Title: APON, ApoN protein in Bos taurus [Q2KIH2]

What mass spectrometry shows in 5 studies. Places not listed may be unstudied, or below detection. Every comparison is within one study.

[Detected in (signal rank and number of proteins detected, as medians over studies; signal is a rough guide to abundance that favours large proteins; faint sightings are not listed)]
blood plasma  rank 95 of 220 (2 studies, 70 to 120)
testis  rank 1600 of 4400 (1 study)
submandibular gland  rank 2100 of 3100 (1 study)

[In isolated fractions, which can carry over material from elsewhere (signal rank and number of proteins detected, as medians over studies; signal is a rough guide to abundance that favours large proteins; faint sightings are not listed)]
blood serum, filter-retained particles  rank 120 of 1100 (1 study)